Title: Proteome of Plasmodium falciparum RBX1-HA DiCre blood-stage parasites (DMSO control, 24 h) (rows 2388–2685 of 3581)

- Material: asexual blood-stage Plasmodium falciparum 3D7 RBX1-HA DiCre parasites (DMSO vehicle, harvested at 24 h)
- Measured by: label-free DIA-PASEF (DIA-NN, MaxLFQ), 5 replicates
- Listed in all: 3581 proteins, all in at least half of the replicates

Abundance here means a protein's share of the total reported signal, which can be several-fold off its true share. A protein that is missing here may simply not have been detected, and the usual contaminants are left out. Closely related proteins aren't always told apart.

2388. PF3D7_1306800 (RED-like protein, putative) [Q8IEP7]: 26 ppm
2389. PF3D7_1024000 (JAB1/MPN/MOV34 metalloenzyme domain-containing protein) [Q8IJG5]: 26 ppm
2390. PF3D7_0706100 (Uncharacterized protein) [A0A143ZXJ2]: 26 ppm
2391. PF3D7_0202600.2 (Nucleic acid binding protein, putative) [A0A143ZY32]: 26 ppm
2392. PF3D7_0207100 (Uncharacterized protein PF3D7_0207100) [O96160]: 26 ppm
2393. PF3D7_0805600 (PAP2-like protein, putative) [A0A143ZY93]: 26 ppm
2394. PF3D7_1470300 (Uncharacterized protein) [Q8IKD5]: 26 ppm
2395. PF3D7_1309400 (HORMA domain protein, putative) [Q8IEM0]: 26 ppm
2396. PF3D7_1440200 (Stromal-processing peptidase, putative) [Q8IL67]: 26 ppm
2397. PF3D7_0625700 (Uncharacterized protein) [C6KT93]: 26 ppm
2398. PF3D7_1243400 (Uncharacterized protein) [Q8I4Z6]: 26 ppm
2399. PF3D7_1427600 (Magnesium transporter) [Q8ILI8]: 26 ppm
2400. PF3D7_1327600 (Nicotinamide/nicotinic acid mononucleotide adenylyltransferase) [Q8IE38]: 26 ppm
2401. PF3D7_1206000 (Shewanella-like protein phosphatase 2) [Q8I5Y5]: 26 ppm
2402. PF3D7_0711100 (Uncharacterized protein) [Q8IBX9]: 26 ppm
2403. PF3D7_0205800 (PH domain-containing protein, putative) [C6S3B1]: 26 ppm
2404. PF3D7_1467100 (DNA-3-methyladenine glycosylase II) [Q8IKG6]: 26 ppm
2405. PF3D7_0603200 (Mitochondrial chaperone BCS1, putative) [C6KSN2]: 26 ppm
2406. PF3D7_0604000 (Uncharacterized protein) [C6KSN8]: 26 ppm
2407. PF3D7_0818000 (U4/U6.U5 small nuclear ribonucleoprotein, putative) [C0H4V5]: 26 ppm
2408. PF3D7_0803200 (Filament assembling protein, putative) [Q8IAN2]: 26 ppm
2409. PF3D7_0502100 (HCNGP-like protein) [Q8I479]: 26 ppm
2410. PF3D7_0929700 (Uncharacterized protein) [A0A143ZXG1]: 26 ppm
2411. PF3D7_1111000 (NOL1/NOP2/Sun domain family member 4) [Q8IIQ2]: 26 ppm
2412. PF3D7_1332500 (SAM-dependent RNA methyltransferase, putative) [Q8IE03]: 26 ppm, found in 4 of 5
2413. PF3D7_1241100 (Polyadenylation factor subunit 2, putative) [Q8I518]: 26 ppm
2414. PF3D7_0215300 (Acyl-CoA synthetase) [O96232]: 26 ppm
2415. PF3D7_0420000 (Zinc finger protein, putative) [Q8I1N9]: 26 ppm
2416. PF3D7_0907200 (GTPase-activating protein, putative) [Q8I379]: 26 ppm
2417. PF3D7_1364000 (Swt1-like HEPN domain-containing protein) [A0A5K1K9G3]: 26 ppm
2418. PF3D7_0908600 (Putative tRNA (cytidine(32)/guanosine(34)-2'-O)-methyltransferase) [Q8I365]: 26 ppm
2419. PF14_0013 (Uncharacterized J domain-containing protein PF3D7_1401100) [Q8IM77]: 26 ppm
2420. PF3D7_0934100 (DNA 5'-3' helicase) [Q8I2H7]: 26 ppm
2421. PF3D7_1436900 (Bis(5'-adenosyl)-triphosphatase) [Q8IL97]: 26 ppm
2422. PF3D7_0219900 (Uncharacterized protein) [O96274]: 25 ppm, found in 4 of 5
2423. PF3D7_0606100 (Negative elongation factor E) [C6KSQ9]: 25 ppm
2424. PF3D7_1205300 (Plasmodium RESA N-terminal domain-containing protein) [A0A143ZZL4]: 25 ppm
2425. PF3D7_1347100 (DNA topoisomerase) [Q8IDM7]: 25 ppm
2426. PF3D7_1307700 (TOM1-like protein, putative) [Q8IEN8]: 25 ppm
2427. PF3D7_1025900 (Uncharacterized protein) [A0A143ZYA5]: 25 ppm
2428. PF3D7_0629000 (Glucosamine 6-phosphate N-acetyltransferase) [C6KTC5]: 25 ppm
2429. PF3D7_1031500 (RNA helicase) [Q8IJ90]: 25 ppm
2430. ORC1 (Origin recognition complex subunit 1) [Q8I615]: 25 ppm
2431. PF3D7_1209300 (Telomere repeat-binding zinc finger protein) [Q7KQK4]: 25 ppm
2432. PF3D7_1332200 (Uncharacterized protein) [A0A5K1K8U2]: 25 ppm
2433. PF3D7_0111300 (P-loop containing nucleoside triphosphate hydrolase, putative) [Q8I233]: 25 ppm
2434. PF3D7_0915200 (Ribonuclease H2 subunit C, putative) [Q8I300]: 25 ppm
2435. PF3D7_1029200 (WD repeat-containing protein, putative) [Q8IJB3]: 25 ppm
2436. PF3D7_1463400 (DNA-directed RNA polymerase III subunit RPC4, putative) [Q8IKK2]: 25 ppm
2437. PF3D7_1303500 (Sodium/hydrogen exchanger) [Q8IET0]: 25 ppm
2438. PF3D7_1234000 (Thioredoxin domain-containing protein) [Q8I582]: 25 ppm
2439. PF3D7_0509900 (Uncharacterized protein) [Q8I405]: 25 ppm
2440. CRK2 (Cyclin-dependent kinase 2 homolog) [P61075]: 25 ppm
2441. PF3D7_0105700 (Asparagine-rich antigen Pfa35-2) [Q8I284]: 25 ppm
2442. PF3D7_1305100 (Protein AMR3) [Q8IER5]: 25 ppm
2443. PF3D7_0317400 (DNA replication complex GINS protein, putative) [O77383]: 25 ppm
2444. PF3D7_1028500 (Partial CSTF domain-containing protein, putative) [Q8IJB9]: 25 ppm
2445. PF3D7_0610100 (Pre-mRNA-splicing factor SLU7) [C6KSU8]: 25 ppm
2446. PF3D7_0213500 (Tetratricopeptide repeat protein, putative) [O96215]: 25 ppm
2447. FP2B (Falcipain-2b) [Q8I6U5]: 25 ppm
2448. PF3D7_0614200 (Cytosolic Fe-S cluster assembly factor NAR1, putative) [C6KSY3]: 25 ppm
2449. PF3D7_1411300 (DnaJ protein, putative) [Q8ILY2]: 25 ppm
2450. PF3D7_0718100 (Exported serine/threonine protein kinase) [Q8IBR9]: 25 ppm
2451. PF3D7_0916200 (Uncharacterized protein) [Q8I2Z0]: 25 ppm
2452. PF3D7_1317600 (Uncharacterized protein) [C0H5C1]: 25 ppm
2453. PF3D7_1320400 (Type I signal peptidase) [A0A5K1K8B7]: 25 ppm
2454. PF3D7_0419700 (Apical merozoite protein) [Q8I1P1]: 25 ppm
2455. PF3D7_1243500 (Vacuolar-sorting protein SNF7, putative) [A0A144A0N0]: 25 ppm
2456. PF3D7_1343200 (tRNA guanosine-2'-O-methyltransferase, putative) [Q8IDQ7]: 24 ppm
2457. PF3D7_1250000 (rRNA-processing protein FCF2, putative) [Q8I4T4]: 24 ppm
2458. PF3D7_1420900 (mannose-1-phosphate guanylyltransferase) [Q8ILP1]: 24 ppm
2459. PF3D7_1110900 (ES2 protein, putative) [Q8IIQ3]: 24 ppm
2460. PF3D7_1448800 (Appr-1-p processing domain protein) [Q8IKY5]: 24 ppm
2461. Q8IJ32: 24 ppm
2462. PF3D7_0908400 (Uncharacterized protein) [Q8I367]: 24 ppm, found in 4 of 5
2463. PF3D7_1440700 (AP-3 complex subunit mu, putative) [Q8IL63]: 24 ppm
2464. PF3D7_1008000 (histone deacetylase) [Q8IJW3]: 24 ppm
2465. PF3D7_1013700 (Thioredoxin domain-containing protein) [Q8IJQ8]: 24 ppm
2466. PF3D7_1012200 (Rhoptry associated adhesin) [Q8IJS3]: 24 ppm
2467. PF3D7_0902000 (non-specific serine/threonine protein kinase) [C0H513]: 24 ppm
2468. PF3D7_1022900 (CDGSH iron-sulfur domain-containing protein, putative) [Q8IJH6]: 24 ppm
2469. PF3D7_0108100 (Uncharacterized protein) [Q8I260]: 24 ppm
2470. PF3D7_0911400 (NAA35-like N-terminal domain-containing protein) [Q8I338]: 24 ppm
2471. PF3D7_1337400 (Zinc finger protein, putative) [A0A5K1K8V2]: 24 ppm
2472. PF3D7_1016700 (Plasmodium RESA N-terminal domain-containing protein) [Q8IJN1]: 24 ppm
2473. PF3D7_0812200 (Trypsin-like serine protease, putative) [A0A143ZXD4]: 24 ppm
2474. PF3D7_1450000 (Serine/threonine protein kinase, putative) [Q8IKX5]: 24 ppm
2475. PF3D7_0106900 (2-C-methyl-D-erythritol 4-phosphate cytidylyltransferase, putative) [Q8I273]: 24 ppm
2476. PF3D7_1242100 (Uncharacterized protein) [Q8I508]: 24 ppm, found in 4 of 5
2477. ZIP1 (Zinc transporter ZIP1) [C6KST8]: 24 ppm, found in 4 of 5
2478. PF3D7_0522200 (Transcription initiation factor TFIID subunit 10, putative) [Q8I3P1]: 24 ppm
2479. PF3D7_0412300 (Phosphopantothenoylcysteine synthetase, putative) [Q9U0G7]: 24 ppm
2480. PF3D7_1110300 (G-patch domain-containing protein) [Q8IIQ9]: 24 ppm
2481. PF3D7_0519500 (CCR4 domain-containing protein 1, putative) [Q8I3R5]: 24 ppm
2482. PF3D7_1443600 (Gamma-tubulin complex component, putative) [Q8IL35]: 24 ppm
2483. PF3D7_0625300 (DNA polymerase 1, putative) [C6KT89]: 24 ppm
2484. PF3D7_1247200 (STEEP1 domain-containing protein) [Q8I4W0]: 24 ppm
2485. PF3D7_0914900 (BSD-domain protein, putative) [Q8I303]: 24 ppm
2486. CERLI2 (Rhoptry surface protein CERLI2) [Q8I1X7]: 24 ppm
2487. PF3D7_1470200 (Uncharacterized protein) [Q8IKD6]: 24 ppm
2488. PF3D7_1010900 (PIH1 N-terminal domain-containing protein) [Q8IJT6]: 24 ppm
2489. PF3D7_0807400 (Coenzyme Q-binding protein COQ10 homolog, mitochondrial) [C0H4S7]: 24 ppm
2490. PF3D7_0105300 (Cyclase-associated protein) [Q8I288]: 24 ppm
2491. PF3D7_0612200 (Leucine-rich repeat protein) [C6KSW6]: 24 ppm
2492. PF3D7_0614900 (Uncharacterized protein) [C6KSZ0]: 24 ppm
2493. PF3D7_0323600 (BSD domain-containing protein) [O97305]: 24 ppm
2494. PF3D7_1335700 (Conserved oligomeric Golgi complex subunit 3, putative) [Q8IDX3]: 24 ppm
2495. PF3D7_0905700.1 (Autophagy-related protein 3, putative) [A0A143ZWA3]: 24 ppm
2496. PF3D7_1216400 (Uncharacterized protein) [Q8I5P3]: 24 ppm
2497. NTH1 (Endonuclease III homolog) [C6KSY9]: 23 ppm
2498. PF3D7_0416900 (Uncharacterized protein) [C0H4A9]: 23 ppm
2499. PF3D7_0929900 (Uncharacterized protein) [C0H574]: 23 ppm
2500. PF3D7_1013900 (Translation initiation factor eIF2B subunit delta) [Q8IJQ6]: 23 ppm
2501. PF3D7_1329400 (AMP deaminase) [Q8IE53]: 23 ppm
2502. PF3D7_1251800 (Uncharacterized protein) [Q8I4R6]: 23 ppm
2503. PF3D7_1405100 (GTPase-activating protein, putative) [Q8IM43]: 23 ppm
2504. PF3D7_1452300 (Derlin) [Q8IKV3]: 23 ppm
2505. PF3D7_1456000 (AP2 domain transcription factor, putative) [Q8IKR9]: 23 ppm
2506. PF3D7_1005600 (DnaJ protein, putative) [C6S3C2]: 23 ppm
2507. PF3D7_1327400 (Uncharacterized protein) [A0A5K1K8S4]: 23 ppm
2508. PF3D7_1239500 (DNA topoisomerase 2) [Q8I528]: 23 ppm
2509. PF3D7_0916400 (Uncharacterized protein) [C0H539]: 23 ppm
2510. PF3D7_0905200 (Putative mitoferrin) [Q8I397]: 23 ppm
2511. PF3D7_1237100 (Uncharacterized protein) [Q8I552]: 23 ppm
2512. PF3D7_1427800 (Exosome complex component RRP41) [Q8ILI7]: 23 ppm
2513. ROPE (Repetitive organellar protein) [O96133]: 23 ppm
2514. PF3D7_1232900 (Nucleotidyltransferase, putative) [A0A144A2R0]: 23 ppm
2515. PF3D7_1368700 (Mitochondrial carrier protein, putative) [Q8ID23]: 23 ppm
2516. PF3D7_1017100 (Rhoptry neck protein 12) [Q8IJM8]: 23 ppm
2517. PF3D7_1243800 (WD repeat-containing protein 82, putative) [Q8I4Z2]: 23 ppm
2518. PF3D7_0621700 (RAP domain-containing protein) [C6KT54]: 23 ppm
2519. PF3D7_1242600 (Protein farnesyltransferase/geranylgeranyltransferase type-1 subunit alpha) [Q8I503]: 23 ppm
2520. PF3D7_0914500 (Uncharacterized protein) [Q8I307]: 23 ppm
2521. PF3D7_1414100 (Zinc finger protein, putative) [Q8ILV4]: 23 ppm
2522. PF3D7_0106200 (EF hand domain-containing protein, putative) [B9ZSI4]: 23 ppm
2523. PF3D7_1119400 (HECT-type E3 ubiquitin transferase) [Q8IIH3]: 22 ppm
2524. PF3D7_0516800 (AP2 domain transcription factor AP2-O2, putative) [Q8I3U0]: 22 ppm
2525. PF3D7_1200800 (non-specific serine/threonine protein kinase) [Q8I637]: 22 ppm
2526. PF3D7_0727000 (Vacuolar protein sorting-associated protein 53, putative) [Q8IBI7]: 22 ppm
2527. PF3D7_0503500 (Protein kinase, putative) [Q8I466]: 22 ppm
2528. PF3D7_0922400 (aminodeoxychorismate synthase) [Q8I2T0]: 22 ppm
2529. PF3D7_1105500 (Centrin-4) [Q8I714]: 22 ppm
2530. PF3D7_0306700 (ER membrane protein complex subunit 5, putative) [Q9NLB0]: 22 ppm
2531. PF3D7_0111600 (Uncharacterized protein) [Q8I230]: 22 ppm
2532. PF3D7_0809500 (Histone acetyltransferase subunit NuA4, putative) [C0H4T2]: 22 ppm
2533. PF3D7_1429900 (DNA 3'-5' helicase) [Q8ILG5]: 22 ppm
2534. PF3D7_0416100 (Glutamyl-tRNA(Gln) amidotransferase subunit A) [Q8I1S6]: 22 ppm
2535. PF3D7_0936200 (Plasmodium RESA N-terminal domain-containing protein) [Q8I2F8]: 22 ppm
2536. PF3D7_1035000 (U2 snRNA/tRNA pseudouridine synthase, putative) [Q8IJ59]: 22 ppm
2537. PF3D7_1467700 (CHCH domain-containing protein) [Q8IKG0]: 22 ppm, found in 4 of 5
2538. PF3D7_1350400 (Ubiquitin-activating enzyme E1, putative) [C0H5H9]: 22 ppm
2539. PF3D7_1248100 (tRNA N(3)-methylcytidine methyltransferase) [Q8I4V3]: 22 ppm
2540. PF3D7_1450900 (Acetyl-CoA acetyltransferase, putative) [Q8IKW7]: 22 ppm
2541. PF3D7_0730500 (Uncharacterized protein) [Q8IBF4]: 22 ppm
2542. PF3D7_0416200 (Uncharacterized protein) [Q8I1S5]: 22 ppm
2543. PF3D7_1021700 (Uncharacterized protein) [Q8IJI6]: 22 ppm
2544. PF3D7_1463700 (Cyclin 1) [Q8IKK0]: 22 ppm
2545. PF3D7_1443200 (Heptatricopeptide repeat-containing protein, putative) [Q8IL39]: 22 ppm
2546. PF3D7_0621100 (Uncharacterized protein) [C6KT49]: 22 ppm
2547. PF3D7_1428000 (Uncharacterized protein) [Q8ILI5]: 22 ppm
2548. PF3D7_1327000 (Uncharacterized protein) [A0A5K1K8S6]: 22 ppm
2549. PF3D7_1405000 (Uncharacterized protein) [Q8IM44]: 22 ppm
2550. PF3D7_1304700 (Cyclin) [Q76NM8]: 22 ppm
2551. PF3D7_1456900 (Uncharacterized protein) [Q8IKR0]: 22 ppm
2552. PF3D7_0911200 (Uncharacterized protein) [Q8I340]: 22 ppm
2553. PF3D7_1246600 (Pre-mRNA-splicing factor CWC26, putative) [Q8I4W6]: 22 ppm
2554. PF3D7_1403600 (Selenoprotein) [Q8IM58]: 22 ppm
2555. PF3D7_0406000 (Uncharacterized protein) [Q8I1W8]: 22 ppm
2556. PF3D7_1472700 (DNA-directed RNA polymerase, alpha subunit, putative) [Q8IKB1]: 22 ppm
2557. PF3D7_0724000 (Rab GTPase activator and protein kinase, putative) [C0H4P1]: 22 ppm
2558. PF3D7_1015100 (CWC16 domain-containing protein, putative) [Q8IJP4]: 22 ppm
2559. PF3D7_0827800 (SET domain protein, putative) [Q8IBB0]: 21 ppm
2560. PF3D7_0828800 (GPI-anchored micronemal antigen) [Q8IBB9]: 21 ppm
2561. PF3D7_0520500 (Phosphomethylpyrimidine kinase, putative) [Q8I3Q5]: 21 ppm
2562. PF3D7_1455700 (Asparagine-rich protein) [Q8IKS1]: 21 ppm
2563. PF3D7_0405900 (Apical sushi protein) [Q8I1W9]: 21 ppm
2564. PF3D7_0626900 (Mitochondrial ribosomal protein L46, putative) [C6KTA5]: 21 ppm
2565. PF3D7_0908800 (Mitochondrial carrier protein, putative) [Q8I364]: 21 ppm
2566. PF3D7_1200900 (Plasmodium RESA N-terminal domain-containing protein) [Q8I636]: 21 ppm
2567. PF3D7_0314700 (RING-type E3 ubiquitin transferase) [O97260]: 21 ppm
2568. PF3D7_1355900 (RWD domain-containing protein, putative) [Q8IDE3]: 21 ppm
2569. PF3D7_1318300 (Uncharacterized protein) [Q8IED3]: 21 ppm
2570. PF3D7_1025200 (ATP synthase mitochondrial F1 complex assembly factor 2, putative) [C6S3D4]: 21 ppm
2571. PF3D7_0109000 (Photosensitized INA-labeled protein PHIL1) [Q8I253]: 21 ppm
2572. PF3D7_1221600 (Protein TSSC1, putative) [Q8I5J7]: 21 ppm
2573. PF3D7_1146900 (Protein YIPF) [C6S3G6]: 21 ppm
2574. PF3D7_0615800 (Conserved oligomeric Golgi complex subunit 4, putative) [C6KSZ9]: 21 ppm
2575. PF3D7_1014900 (Uncharacterized protein) [Q8IJP6]: 21 ppm
2576. PF3D7_0917700 (GPN-loop GTPase 2) [Q8I2X6]: 21 ppm
2577. PF3D7_0530900 (Formin 1) [Q8I3F9]: 21 ppm
2578. PF3D7_0321700 (Uncharacterized protein) [O97291]: 21 ppm
2579. PF3D7_0825000 (Uncharacterized protein) [C0H4X7]: 21 ppm
2580. PF3D7_1225400 (rRNA-processing protein, putative) [Q8I5G3]: 21 ppm, found in 4 of 5
2581. PF3D7_0404600 (Uncharacterized protein) [Q8I1Y3]: 21 ppm
2582. PF3D7_1432900 (SF-assemblin, putative) [Q8ILD3]: 21 ppm
2583. PF3D7_1412400 (PIPK domain-containing protein) [Q8ILX0]: 21 ppm
2584. PF3D7_1448500 (RFTS domain-containing protein) [Q8IKY8]: 21 ppm
2585. PF3D7_1476200 (Plasmodium RESA N-terminal domain-containing protein) [Q8IK76]: 21 ppm
2586. PF3D7_0717100 (Macro domain-containing protein) [C0H4N1]: 21 ppm
2587. PF3D7_1220400 (Debranching enzyme-associated ribonuclease, putative) [Q8I5K9]: 21 ppm
2588. PF3D7_0629300 (Phospholipase, putative) [C6KTC8]: 21 ppm
2589. PF3D7_1440000 (Uncharacterized protein) [Q8IL70]: 21 ppm
2590. PF3D7_0518100 (Protein AMR2) [Q8I3S7]: 21 ppm
2591. PF3D7_1009200 (Ribonuclease, putative) [Q8IJV3]: 21 ppm
2592. PF3D7_0202700 (Octaprenyl pyrophosphate synthase) [O96130]: 21 ppm
2593. PF3D7_1339700 (Uncharacterized protein) [A0A5K1K969]: 21 ppm
2594. PF3D7_0933300 (Uncharacterized protein) [C0H587]: 21 ppm
2595. PF3D7_1314300 (MACRO domain-containing protein, putative) [Q8IEH1]: 20 ppm
2596. PF3D7_0603000 (SDE2-like domain-containing protein) [C6KSN0]: 20 ppm, found in 4 of 5
2597. PF3D7_1452600 (Mon2/Sec7/BIG1-like dimerisation and cyclophilin-binding domain-containing protein) [Q8IKV0]: 20 ppm
2598. PF3D7_0110100 (Selenocysteine-specific elongation factor, putative) [Q8I243]: 20 ppm
2599. PF3D7_0515300 (phosphatidylinositol 3-kinase) [Q8I3V5]: 20 ppm
2600. PF3D7_0418600 (Regulator of chromosome condensation, putative) [Q8I1Q1]: 20 ppm
2601. PF3D7_1356600 (Regulator of chromosome condensation, putative) [Q8IDD6]: 20 ppm, found in 4 of 5
2602. PF3D7_0828500 (Translation initiation factor eIF2B subunit alpha) [Q8IBB6]: 20 ppm
2603. PF3D7_1219900 (Ribulose-phosphate 3-epimerase) [Q8I5L3]: 20 ppm
2604. PF3D7_1038100 (GDP dissociation inhibitor, putative) [Q8IJ27]: 20 ppm
2605. PF3D7_1361700 (Cytochrome c oxidase subunit 2, putative) [A0A5K1K9B3]: 20 ppm, found in 4 of 5
2606. PF3D7_1130000 (Phosphoacetylglucosamine mutase, putative) [Q8II63]: 20 ppm
2607. PF3D7_1138600 (Beta-catenin-like protein 1, putative) [Q8IHX9]: 20 ppm
2608. PF3D7_0419900 (Phosphatidylinositol 4-kinase, putative) [B9ZSJ6]: 20 ppm
2609. PF3D7_1443800 (Pre-mRNA-splicing factor CWC24, putative) [Q8IL33]: 20 ppm
2610. PF3D7_0811900 (RNA-binding protein, putative) [C0H4U1]: 20 ppm
2611. PF3D7_0416000 (RNA-binding protein, putative) [Q8I1S7]: 20 ppm
2612. PF3D7_1430400 (Autophagy protein 5) [Q8ILG0]: 20 ppm
2613. PF3D7_0102800 (Seipin domain-containing protein, putative) [Q8I2B2]: 20 ppm
2614. PF3D7_0102600 (non-specific serine/threonine protein kinase) [B9ZSH8]: 20 ppm
2615. PF3D7_0727600 (Uncharacterized protein) [A0A146M1S3]: 20 ppm
2616. PF3D7_1128900 (Uncharacterized protein) [A0A143ZYW1]: 20 ppm
2617. PF3D7_0917100 (DNA-(apurinic or apyrimidinic site) lyase) [Q8I2Y2]: 20 ppm
2618. PF3D7_0323100 (Rab-GAP TBC domain-containing protein) [O97299]: 20 ppm
2619. PF3D7_1425400 (DEAD/DEAH box helicase, putative) [Q8ILK9]: 20 ppm
2620. PF3D7_1245300 (NEDD8-conjugating enzyme UBC12, putative) [Q8I4X8]: 20 ppm
2621. PF3D7_0627400 (Mitochondrial import inner membrane translocase subunit TIM22) [C6KTB0]: 20 ppm
2622. PF3D7_0614000 (Thiamine-phosphate synthase, putative) [C6KSY2]: 20 ppm
2623. PF3D7_1459300 (OPA3-like protein, putative) [Q8IKN8]: 20 ppm, found in 4 of 5
2624. PF3D7_0619700 (F-box domain-containing protein) [C6KT37]: 20 ppm
2625. PF3D7_0408900.2 (tRNA N6-adenosine threonylcarbamoyltransferase) [A0A143ZW87]: 20 ppm
2626. PF3D7_0622300 (Vacuolar transporter chaperone, putative) [C6KT60]: 20 ppm
2627. PF3D7_1141800 (EELM2 domain-containing protein, putative) [Q8IHU7]: 20 ppm
2628. PF3D7_1348300 (Elongation factor Tu, putative) [Q8IDL6]: 20 ppm
2629. PF3D7_0932100 (Protein MAM3, putative) [C0H584]: 20 ppm
2630. PF3D7_1467900 (Rab GTPase activator, putative) [Q8IKF8]: 20 ppm
2631. PF3D7_1472800 (HSP20-like chaperone, putative) [Q8IKB0]: 20 ppm
2632. PF3D7_0602500 (Geranylgeranyl transferase type-2 subunit beta) [C6KSM5]: 20 ppm
2633. PF3D7_0627200 (Calmodulin) [C6KTA8]: 20 ppm, found in 4 of 5
2634. PF3D7_1323800 (Vacuolar protein sorting-associated protein 52, putative) [A0A5K1K8G8]: 20 ppm
2635. PF3D7_0514100 (DNA 3'-5' helicase) [Q8I3W6]: 19 ppm
2636. PF3D7_1457600 (Uncharacterized protein) [Q8IKQ4]: 19 ppm
2637. PF3D7_1435600 (Uncharacterized protein) [Q8ILA8]: 19 ppm
2638. PF3D7_1439600 (Cytochrome c oxidase subunit ApiCOX26, putative) [Q8IL73]: 19 ppm
2639. PF3D7_1342300 (Tetratricopeptide repeat protein, putative) [A0A5K1K972]: 19 ppm
2640. PF3D7_0628800 (Glutamyl-tRNA(Gln) amidotransferase subunit B) [C6KTC3]: 19 ppm
2641. PF3D7_1100800 (Pfmc-2TM Maurer's cleft two transmembrane protein) [Q8IIY8]: 19 ppm, found in 4 of 5
2642. PF3D7_0527300 (Methionine aminopeptidase) [Q8I3J2]: 19 ppm
2643. PF3D7_0212000 (GDP-fructose:GMP antiporter, putative) [O96200]: 19 ppm, found in 4 of 5
2644. PF3D7_1402100 (tRNA pseudouridine(55) synthase) [Q8IM68]: 19 ppm
2645. PF3D7_0806000 (AAA family ATPase, putative) [C0H4S0]: 19 ppm
2646. PF3D7_0707500 (Uncharacterized protein) [Q8IC14]: 19 ppm
2647. PF3D7_1414900 (ATP-dependent protease, putative) [Q8ILU7]: 19 ppm
2648. PF3D7_1030800 (Calmodulin) [Q8IJ97]: 19 ppm, found in 4 of 5
2649. PF3D7_0506500 (Uncharacterized protein) [C0H4C9]: 19 ppm
2650. PF3D7_1430900 (Cytochrome c oxidase polypeptide II) [Q8I6V2]: 19 ppm, found in 4 of 5
2651. PF3D7_0621500 (Ribonuclease P/MRP protein subunit RPP1, putative) [C6KT53]: 19 ppm
2652. PF3D7_0319000 (P-type ATPase, putative) [O77368]: 19 ppm
2653. PF3D7_0217600 (Uncharacterized protein) [O96256]: 19 ppm
2654. PF3D7_0314300 (Derlin) [O97275]: 19 ppm
2655. PF3D7_0804400 (Methionine aminopeptidase 1c, putative) [Q8IAP0]: 19 ppm
2656. PF3D7_1468200 (Telomere length and silencing protein 1, putative) [Q8IKF5]: 19 ppm
2657. PF3D7_1034800 (Uncharacterized protein) [A0A143ZYJ4]: 19 ppm
2658. PF3D7_1138000 (Sox C-terminal domain-containing protein) [Q8IHY4]: 19 ppm
2659. PF3D7_0828900 (Uncharacterized protein) [Q8IBC0]: 19 ppm
2660. PF3D7_1345200 (Rhomboid protease ROM6, putative) [A0A5K1K8X1]: 19 ppm
2661. PF3D7_1015400 (RecQ mediated genome instability protein 1 OB-fold domain-containing protein) [Q8IJP1]: 19 ppm
2662. PF3D7_1032000 (Ribosome maturation factor RimM, putative) [Q8IJ86]: 19 ppm
2663. PF3D7_1339900 (ABC transporter B family member 5, putative) [A0A5K1K993]: 19 ppm
2664. PF3D7_1412000 (P1/s1 nuclease, putative) [Q8ILX4]: 19 ppm
2665. PF3D7_1406100 (Tubby domain-containing protein, putative) [Q8IM33]: 19 ppm
2666. PF3D7_1423300 (Serine/threonine-protein phosphatase) [Q8ILL9]: 19 ppm
2667. PF3D7_0604700 (Glyoxalase I-like protein GILP) [C6KSP5]: 19 ppm
2668. PF3D7_1359900 (Uncharacterized protein) [A0A5K1K916]: 19 ppm
2669. PF3D7_1035300 (Glutamate-rich protein GLURP) [Q8IJ56]: 19 ppm
2670. PF3D7_0604100 (AP2 domain transcription factor) [C6KSN9]: 19 ppm
2671. PF3D7_1245500 (Uncharacterized protein) [A0A144A322]: 19 ppm
2672. PF3D7_0712800 (Erythrocyte membrane protein 1, PfEMP1) [Q8IBW8]: 19 ppm, found in 3 of 5
2673. PF3D7_0526600 (Uncharacterized protein) [Q8I3J9]: 19 ppm, found in 4 of 5
2674. PF3D7_1243100 (Zinc finger protein, putative) [Q8I4Z8]: 19 ppm, found in 4 of 5
2675. PF3D7_0913600 (Uncharacterized protein) [Q8I316]: 19 ppm
2676. PF3D7_1127300 (tRNA (guanine-N(7)-)-methyltransferase) [Q8II90]: 19 ppm
2677. PF3D7_1324000 (Asparagine synthase) [Q8IE77]: 18 ppm
2678. PF3D7_0627900 (Ribonuclease P protein subunit p29, putative) [C6KTB5]: 18 ppm
2679. PF3D7_0732200 (Rifin) [Q8IBE4]: 18 ppm
2680. PF3D7_0313400 (ATPase AAA-type core domain-containing protein) [O77339]: 18 ppm
2681. PF3D7_0830600 (Plasmodium RESA N-terminal domain-containing protein) [Q8IBD2]: 18 ppm
2682. PF3D7_1349100 (Nucleoside diphosphate hydrolase, putative) [Q8IDK8]: 18 ppm
2683. PF3D7_0717600 (Uncharacterized protein) [A0A143ZVJ7]: 18 ppm
2684. PF3D7_0617300 (RRM domain-containing protein) [C6KT14]: 18 ppm
2685. PF3D7_1031200 (MORN repeat-containing protein 1) [Q8IJ93]: 18 ppm